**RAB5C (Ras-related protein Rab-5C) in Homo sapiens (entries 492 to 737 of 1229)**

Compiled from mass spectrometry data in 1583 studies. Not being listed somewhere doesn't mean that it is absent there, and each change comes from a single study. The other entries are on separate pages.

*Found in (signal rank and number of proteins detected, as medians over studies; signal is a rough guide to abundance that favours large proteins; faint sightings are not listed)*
* osteoblasts — rank 1100 of 7100 (1 study)
* cerebellar white matter — rank 400 of 890 (1 study)
* valve interstitial cells — rank 1200 of 7600 (1 study)
* meibomian gland carcinoma cells — rank 820 of 3800 (1 study)
* mammary gland — rank 410 of 950 (1 study)
* myotubes — rank 670 of 2500 (3 studies, 620 to 830)
* myoblasts (Homo sapiens with Zika virus) — rank 770 of 3300 (1 study)
* CD34+ bone marrow cells — rank 860 of 4100 (1 study)
* spinal cord — rank 380 of 820 (1 study)
* D283 Med cells — rank 1300 of 9600 (1 study)
* MM.1S cells — rank 1000 of 5600 (8 studies, middle half 800 to 1400)
* SET-2 cells — rank 1000 of 5900 (1 study)
* placenta barrier model — rank 1100 of 7000 (1 study)
* HCT116 cells — rank 990 of 5400 (32 studies, middle half 760 to 1200)
* myoblasts — rank 700 of 2700 (2 studies, 600 to 800)
* CCRF-CEM cells — rank 820 of 3600 (1 study)
* OCI-AML3 cells — rank 900 of 4300 (3 studies, 520 to 1100)
* AsPC-1 cells — rank 860 of 4000 (3 studies, 680 to 900)
* ascending colon — rank 650 of 2300 (1 study)
* EBC-1 cells — rank 960 of 5000 (2 studies, 660 to 1300)
* bile — rank 610 of 2000 (2 studies, 430 to 800)
* choroid plexus organoids — rank 1100 of 6300 (1 study)
* ME-1 cells — rank 1000 of 5800 (1 study)
* SK-N-SH cells — rank 780 of 3300 (1 study)
* VCaP cells — rank 1100 of 6300 (2 studies)
* lymphoma cell lines — rank 1300 of 9100 (1 study)
* HFE cells — rank 560 of 1700 (1 study)
* HK-2 cells (Homo sapiens with Severe acute respiratory syndrome coronavirus 2) — rank 900 of 4300 (1 study)
* dental pulp stem cells — rank 900 of 4400 (1 study)
* dentate gyrus — rank 960 of 4900 (1 study)
* SK-N-SH cells (Homo sapiens with West Nile virus) — rank 780 of 3200 (1 study)
* VL-17A cells — rank 1100 of 6100 (1 study)
* OVCAR-3 cells — rank 1200 of 7300 (3 studies, 600 to 1300)
* uterine fluid — rank 680 of 2400 (1 study)
* skin-derived mast cells — rank 890 of 4100 (1 study)
* LP-1 cells — rank 1300 of 8100 (1 study)
* SK-N-SH cells (Homo sapiens with Japanese encephalitis virus) — rank 790 of 3200 (1 study)
* visceral adipose tissue — rank 660 of 2300 (3 studies, 460 to 780)
* pancreatic stellate cells — rank 910 of 4200 (1 study)
* olfactory neuroepithelial cells — rank 760 of 2900 (1 study)
* PL-21 cells — rank 1100 of 5700 (1 study)
* hESC-derived organoids — rank 1200 of 7200 (1 study)
* ocular surface — rank 560 of 1600 (1 study)
* conventional CD4+ T cells — rank 760 of 3000 (1 study)
* memory T cells — rank 1000 of 5500 (1 study)
* NCI-H1568 cells — rank 1200 of 7200 (1 study)
* RMG-1 cells — rank 710 of 2500 (1 study)
* iPSC-derived myoblasts — rank 1100 of 5700 (1 study)
* A549 cells (Homo sapiens with Simian adenovirus Y25 with Severe acute respiratory syndrome coronavirus 2) — rank 1100 of 6400 (1 study)
* QH cells — rank 840 of 3500 (1 study)
* H4 cells — rank 1000 of 5100 (1 study)
* OCI-AML5 cells — rank 1100 of 5900 (1 study)
* 293T cells (Homo sapiens with Severe acute respiratory syndrome coronavirus 2) — rank 1200 of 7600 (1 study)
* hepatocytes — rank 840 of 3500 (7 studies, 520 to 1100)
* KM12 cells — rank 1100 of 5500 (2 studies, 1000 to 1100)
* ChiPS4 cells — rank 880 of 3900 (1 study)
* iPSC-derived midbrain progenitor cells — rank 1200 of 6700 (1 study)
* medial ganglionic eminence — rank 390 of 760 (1 study)
* SW1710 cells — rank 720 of 2500 (1 study)
* MOLT-4 cells — rank 1100 of 5600 (2 studies, 870 to 1300)
* dorsal subventricular zone — rank 400 of 770 (1 study)
* AML cells — rank 1100 of 5800 (4 studies, 350 to 1400)
* naive T cells — rank 1100 of 5400 (1 study)
* A-498 cells — rank 1200 of 7400 (1 study)
* AMO-1 cells — rank 1000 of 5300 (1 study)
* perirhinal cortex — rank 1000 of 4900 (1 study)
* Kasumi-1 cells — rank 970 of 4500 (3 studies, 470 to 1200)
* Caco-2 cells (Homo sapiens with Severe acute respiratory syndrome coronavirus 2) — rank 1000 of 5100 (4 studies, 790 to 1200)
* NUGC cells — rank 690 of 2200 (1 study)
* cortical organoids — rank 1000 of 4800 (5 studies, 540 to 1800)
* OVSAHO cells — rank 1000 of 5000 (1 study)
* neurons — rank 1100 of 5800 (1 study)
* PeTa cells — rank 890 of 3700 (1 study)
* differentiated neural progenitor cells — rank 1100 of 5900 (1 study)
* MOLT-16 cells — rank 850 of 3400 (1 study)
* P12-ICHIKAWA cells — rank 850 of 3300 (1 study)
* induced pluripotent stem cells — rank 1200 of 7000 (20 studies, middle half 910 to 2000)
* HEL92.1.7 cells — rank 1100 of 5800 (1 study)
* RD cells (Homo sapiens with Enterovirus A71) — rank 750 of 2600 (1 study)
* cortical neurons — rank 690 of 2200 (1 study)
* HSB-2 cells — rank 850 of 3300 (1 study)
* MKL-1 cells (Homo sapiens with Merkel cell polyomavirus) — rank 930 of 3900 (1 study)
* NB4 cells — rank 1000 of 4900 (2 studies, 1000 to 1100)
* KURAMOCHI cells — rank 1100 of 5100 (1 study)
* intervertebral disc (Homo sapiens with Mycobacterium tuberculosis) — rank 550 of 1400 (1 study)
* RT-112 cells — rank 750 of 2600 (2 studies, 650 to 860)
* esophagus — rank 870 of 3400 (5 studies, 300 to 1100)
* Capan-2 cells — rank 730 of 2400 (3 studies, 530 to 920)
* hippocampus — rank 960 of 4100 (4 studies, 710 to 2100)
* MD55A3 cells — rank 1300 of 7700 (1 study)
* internal thoracic artery endothelial cells — rank 820 of 3000 (1 study)
* SUM159PT cells — rank 1100 of 5600 (6 studies, 480 to 1500)
* DAOY cells — rank 1200 of 5900 (2 studies, 1100 to 1200)
* HaCaT cells — rank 850 of 3200 (8 studies, middle half 770 to 970)
* OV81.2 cells — rank 1300 of 7200 (1 study)
* pancreatic islets — rank 1000 of 4700 (3 studies, 340 to 2000)
* N/TERT keratinocytes — rank 1000 of 4700 (1 study)
* Huh7 cells (Homo sapiens with Severe acute respiratory syndrome coronavirus 2) — rank 1200 of 5900 (2 studies, 960 to 1400)
* SUIT-2 cells — rank 720 of 2300 (2 studies, 650 to 800)
* SaOS-2 cells — rank 1300 of 7000 (1 study)
* fibroblastic foci — rank 680 of 2000 (2 studies, 650 to 710)
* THP-1 macrophages (Homo sapiens with Vaccinia virus) — rank 1300 of 7200 (1 study)
* telencephalic organoids — rank 1200 of 5900 (1 study)
* HPAC cells — rank 740 of 2400 (3 studies, 520 to 920)
* PEER cells — rank 880 of 3400 (1 study)
* UPMM3 cells — rank 860 of 3200 (1 study)
* brain microvascular endothelial cells — rank 1100 of 4900 (5 studies, 200 to 1300)
* RPE1 cells — rank 840 of 3000 (5 studies, 360 to 1300)
* epiretinal membrane — rank 520 of 1200 (1 study)
* pluripotent stem cells — rank 1100 of 5600 (1 study)
* medulla oblongata — rank 820 of 2900 (1 study)
* CD8+ T cell clones — rank 820 of 2800 (1 study)
* A1847 cells — rank 1000 of 4400 (1 study)
* embryonic stem cells — rank 1300 of 7200 (5 studies, 670 to 2500)
* U937 cells — rank 1100 of 5400 (6 studies, 710 to 2000)
* MAST109 cells — rank 1400 of 8700 (1 study)
* SUIT-2.028 cells — rank 650 of 1700 (1 study)
* menstrual blood-derived mesenchymal stem cells — rank 550 of 1300 (1 study)
* cancer-associated fibroblasts — rank 1300 of 6700 (2 studies, 1200 to 1400)
* pancreatic tumor — rank 1100 of 5100 (4 studies, 400 to 2100)
* NCM460 cells — rank 570 of 1300 (1 study)
* fibroblasts (Homo sapiens with Murine respirovirus) — rank 1300 of 7300 (1 study)
* ileal surface epithelium — rank 510 of 1100 (1 study)
* KG-1 cells — rank 1200 of 6000 (1 study)
* synovial fibroblasts — rank 1000 of 4100 (2 studies, 950 to 1100)
* iPS cells — rank 970 of 3800 (4 studies, 700 to 1200)
* triple-negative breast cancer cells — rank 750 of 2300 (1 study)
* prostate cancer organoids — rank 1300 of 7100 (1 study)
* double-positive cells — rank 1200 of 5800 (1 study)
* induced neurons — rank 1200 of 5900 (5 studies, 620 to 2600)
* endometrium — rank 1000 of 4000 (1 study)
* OE33 cells — rank 1100 of 4600 (2 studies, 700 to 1500)
* acute myeloid leukemia cells — rank 1000 of 4300 (1 study)
* retina — rank 1000 of 4100 (2 studies, 570 to 1500)
* fibroblasts (Homo sapiens with Human betaherpesvirus 5) — rank 1300 of 6900 (1 study)
* H4 neuroglioma cells — rank 940 of 3500 (1 study)
* neural progenitor cells — rank 1300 of 6500 (4 studies, 850 to 1400)
* UMRC-2 cells — rank 790 of 2400 (1 study)
* iPSC-derived cardiomyocytes — rank 1100 of 4600 (8 studies, middle half 880 to 1500)
* ALL-SIL cells — rank 920 of 3300 (1 study)
* giant cell tumor of bone cells — rank 1400 of 7000 (1 study)
* CaOV3 cells — rank 1100 of 5000 (1 study)
* Mono-Mac-6 cells — rank 1300 of 6000 (1 study)
* hematopoietic stem cells — rank 960 of 3500 (1 study)
* MKN cells — rank 770 of 2200 (1 study)
* HPB-ALL cells — rank 920 of 3200 (1 study)
* epithelial cells — rank 870 of 2900 (1 study)
* mature scar — rank 620 of 1400 (1 study)
* T24 cells — rank 1100 of 4400 (4 studies, 510 to 1300)
* pluripotent stem cell-derived neurons — rank 1000 of 4100 (1 study)
* iPSC-derived neural cells — rank 1500 of 8300 (1 study)
* BT-549 cells — rank 1300 of 5900 (4 studies, 860 to 1800)
* UM-UC-3 cells — rank 1100 of 4100 (2 studies, 630 to 1500)
* gingival crevicular fluid — rank 490 of 880 (1 study)
* gingival crevicular fluid (Homo sapiens with microbial community) — rank 820 of 2500 (1 study)
* TEX cells — rank 1400 of 6800 (1 study)
* HCT-15 cells — rank 1300 of 5900 (2 studies, 500 to 2000)
* TIG-3 cells — rank 1400 of 6700 (1 study)
* medulloblastoma — rank 1400 of 7700 (2 studies, 1300 to 1600)
* glioblastoma tumor — rank 930 of 3100 (1 study)
* gastric tumor tissue — rank 640 of 1500 (1 study)
* A431/CCKBR cells — rank 990 of 3500 (1 study)
* air-liquid interface bronchial epithelial cultures (Homo sapiens with Rhinovirus C) — rank 730 of 1900 (1 study)
* JJN-3 cells — rank 1500 of 8400 (1 study)
* Huh7 cells (Homo sapiens with MERS coronavirus) — rank 1400 of 6900 (1 study)
* ventricular zone — rank 850 of 2600 (1 study)
* MCF10A cells — rank 980 of 3400 (11 studies, middle half 670 to 1100)
* induced regulatory T cells — rank 990 of 3500 (1 study)
* activated CD4+ T cells — rank 980 of 3400 (1 study)
* differentiated SH-SY5Y cells — rank 610 of 1300 (1 study)
* bronchial epithelial cells — rank 1000 of 3600 (2 studies, 470 to 1600)
* Huh7 cells (Homo sapiens with SARS coronavirus) — rank 1400 of 6500 (1 study)
* 22Rv1 cells — rank 1200 of 5100 (9 studies, middle half 850 to 1500)
* left ventricle — rank 1200 of 5000 (5 studies, 1100 to 2500)
* lung airway cells — rank 660 of 1500 (1 study)
* UPMM2 cells — rank 930 of 3000 (1 study)
* AGS cells — rank 1200 of 5300 (3 studies, 1000 to 2200)
* prefrontal cortex — rank 690 of 1600 (3 studies, 520 to 2000)
* colon submucosa/wall — rank 940 of 3000 (1 study)
* lung alveoli — rank 700 of 1700 (1 study)
* BeWo b30 cells — rank 1100 of 4000 (1 study)
* MM6 cells — rank 1300 of 5900 (1 study)
* OMM2.5 cells — rank 1000 of 3400 (1 study)
* HFF cells infected with parasites (Toxoplasma gondii with Homo sapiens) — rank 1100 of 4000 (1 study)
* sperm — rank 1000 of 3300 (8 studies, middle half 530 to 1700)
* endometrial stromal cells — rank 620 of 1300 (1 study)
* left atrial appendage — rank 810 of 2200 (1 study)
* MDA-MB-231-LM2 cells — rank 1300 of 5600 (1 study)
* intestine — rank 850 of 2400 (2 studies, 550 to 1200)
* A673 cells — rank 1300 of 5900 (2 studies, 1300 to 1400)
* tubulointerstitium — rank 630 of 1300 (1 study)
* 3D intestinal model — rank 580 of 1100 (1 study)
* SCaBER cells — rank 1300 of 5400 (1 study)
* breast lobules — rank 530 of 900 (1 study)
* lymphoblastoid cells — rank 1100 of 3600 (2 studies, 800 to 1300)
* HFFF-TERT fibroblasts (Homo sapiens with Human betaherpesvirus 5) — rank 1500 of 7000 (2 studies, 920 to 2100)
* Patu-T cells — rank 940 of 2800 (1 study)
* HPDE cells — rank 900 of 2500 (1 study)
* H1944 cells — rank 920 of 2700 (1 study)
* KG-1a cells — rank 1400 of 6000 (1 study)
* temporal artery — rank 1200 of 4200 (1 study)
* amygdala — rank 740 of 1700 (1 study)
* RS4;11 cells — rank 1400 of 5800 (1 study)
* left ventricle myocardium — rank 930 of 2700 (1 study)
* LNCaP-abl cells — rank 780 of 1900 (1 study)
* intestinal epithelial cell monolayers — rank 1300 of 5500 (1 study)
* thrombus — rank 760 of 1800 (2 studies, 450 to 1100)
* SW48 cells — rank 1100 of 3400 (1 study)
* testis — rank 1400 of 5700 (1 study)
* SD-1 cells — rank 1400 of 5700 (1 study)
* AC16 cells (Homo sapiens with Severe acute respiratory syndrome coronavirus 2) — rank 1200 of 4400 (1 study)
* urine — rank 870 of 2200 (5 studies, 710 to 1100)
* iPSC-derived cardiomyocyte differentiation culture — rank 1200 of 4400 (1 study)
* Hs 766T cells — rank 900 of 2400 (2 studies, 840 to 950)
* primary hepatocytes — rank 1300 of 4900 (3 studies, 700 to 1300)
* medulloblastoma tumor — rank 1700 of 8300 (1 study)
* stratum corneum — rank 1100 of 3500 (1 study)
* pancreatic duct-like organoids — rank 1300 of 5200 (2 studies, 1100 to 1500)
* CD34+ hematopoietic stem/progenitor cells — rank 1500 of 7000 (1 study)
* LS180 cells — rank 1900 of 11000 (1 study)
* IMR-32 cells — rank 1000 of 3200 (1 study)
* seminal vesicle — rank 800 of 1800 (1 study)
* A2780 cells — rank 1600 of 7300 (3 studies, 920 to 2500)
* nasal secretions — rank 700 of 1400 (1 study)
* uterosacral ligament — rank 560 of 870 (1 study)
* HLE-B3 cells — rank 1300 of 4600 (1 study)
* dental pulp — rank 560 of 870 (1 study)
* tear fluid — rank 980 of 2700 (6 studies, 380 to 1600)
* C1R cells — rank 900 of 2200 (1 study)
* bronchial epithelial cells (Homo sapiens with Severe acute respiratory syndrome-related coronavirus) — rank 1400 of 5400 (1 study)
* HCA2 fibroblasts — rank 840 of 2000 (1 study)
* lymph node — rank 850 of 2000 (1 study)
* saliva — rank 600 of 980 (2 studies, 410 to 790)
* bronchial epithelial cells (Homo sapiens with Severe acute respiratory syndrome coronavirus 2) — rank 1400 of 5400 (1 study)
* occipital artery — rank 1200 of 4200 (1 study)
* colorectal cancer organoids — rank 1500 of 6200 (3 studies, 530 to 1600)
* 1BR3-hTERT cells — rank 1700 of 7400 (1 study)
* cultured breast cell line — rank 1600 of 6900 (1 study)
* 1321N1 cells — rank 2000 of 11000 (1 study)
* tumor interstitial fluid — rank 910 of 2200 (1 study)
* NCI-H929 cells — rank 1800 of 8500 (1 study)
* astrocytes (Homo sapiens with Human immunodeficiency virus 1 with Severe acute respiratory syndrome coronavirus 2) — rank 1400 of 5600 (1 study)
* PC-3 cells — rank 1500 of 5800 (6 studies, 940 to 2000)
* placenta — rank 780 of 1600 (3 studies, 680 to 830)
* DKFZ-BT40 cells — rank 1500 of 5600 (1 study)
* decidua — rank 860 of 1900 (1 study)